== BceJ2315_22780 – UPF0246 protein BceJ2315_22780, Burkholderia cenocepacia ==

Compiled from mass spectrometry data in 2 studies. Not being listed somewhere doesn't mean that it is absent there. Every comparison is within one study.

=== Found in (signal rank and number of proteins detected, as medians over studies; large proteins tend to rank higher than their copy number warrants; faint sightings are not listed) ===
• cultured cells [rank 1200 of 1800 (1 study)]

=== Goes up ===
• Burkholderia cenocepacia K56-2 whole cells grown in LB | pglL deletion vs wild type | 1.6-fold (n=5)
• Burkholderia cenocepacia K56-2 whole cells grown in LB | pglL and OGC double deletion vs wild type | 1.7-fold (n=5)